# Pectinesterase 1 (PME1) in Arabidopsis thaliana

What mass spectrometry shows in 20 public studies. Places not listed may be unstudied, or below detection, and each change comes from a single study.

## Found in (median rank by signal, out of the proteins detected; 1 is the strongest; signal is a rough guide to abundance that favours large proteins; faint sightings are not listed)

- seedling; no. 1900 of 5400 (7 studies, 1200 to 3700)
- leaf; no. 2100 of 3800 (2 studies, 1800 to 2400)
- root; no. 3000 of 5700 (4 studies, 1600 to 4100)
- shoot; no. 3400 of 6000 (3 studies, 3000 to 3900)
- whole plant; no. 3300 of 5300 (2 studies, 2600 to 3900)
- seed; no. 4800 of 7800 (1 study)

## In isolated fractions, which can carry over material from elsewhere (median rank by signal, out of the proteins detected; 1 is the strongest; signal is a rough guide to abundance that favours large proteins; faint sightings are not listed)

- cultured cells, clathrin-coated vesicles; no. 98 of 3400 (1 study)
- root, plasma membrane; no. 950 of 4800 (1 study)

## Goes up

- seeds of Arabidopsis thaliana accession Col-0; imbibed (48 h) vs after-ripened seeds, monosomal fraction: 3.3× (n=3)
- seeds of Arabidopsis thaliana accession Col-0; imbibed (48 h) vs freshly harvested seeds, polysomal fraction: 5.6× (n=3)

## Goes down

- leaves of mature rosette of Arabidopsis thaliana; ciaf1-1 mutant vs wild type Col-0: 1.3× (n=2)
- leaves of 28-day-old Arabidopsis thaliana plants; pNHP2 line vs wild type: 2.3× (n=3)
- roots of 14-day-old Arabidopsis thaliana seedlings grown on MS Gelzan plates; proUBQ10::sfGFP-MfnG (OMY-producing) vs wild type: 1.9× (n=3)
- seeds of Arabidopsis thaliana accession Cvi-0; imbibed (48 h) vs after-ripened seeds, monosomal fraction: 1.8× (n=3)
- seeds of Arabidopsis thaliana accession Cvi-0 vs seeds of Arabidopsis thaliana accession Col-0; Cvi-0 vs Col-0, imbibed seeds, monosomal fraction: 5.3× (n=3)
- seeds of Arabidopsis thaliana accession Cvi-0 vs seeds of Arabidopsis thaliana accession Col-0; Cvi-0 vs Col-0, imbibed seeds, polysomal fraction: 4.5× (n=3)
- Arabidopsis thaliana plants; nitrogen starvation vs control with nitrogen, in atg8 nine-gene mutant: 2.1× (n=4)